== Drosophila melanogaster Miga Mitoguardin ==

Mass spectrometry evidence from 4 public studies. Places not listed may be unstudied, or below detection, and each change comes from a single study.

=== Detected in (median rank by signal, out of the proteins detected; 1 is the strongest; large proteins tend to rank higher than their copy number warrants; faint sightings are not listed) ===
head	#2900 of 5800 (2 studies, 2800 to 3000)

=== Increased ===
dissected guts of adult male Drosophila melanogaster | P. entomophila infection (6 h) vs uninfected | 1.6-fold (n=5)
dissected guts of adult male Drosophila melanogaster | P. entomophila infection (16 h) vs uninfected | 2-fold (n=5)

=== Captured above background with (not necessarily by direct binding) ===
immunoprecipitates from DTME-crosslinked ovaries of Drosophila melanogaster | Zuc IP vs OreR control IP | 8.3-fold (n=3)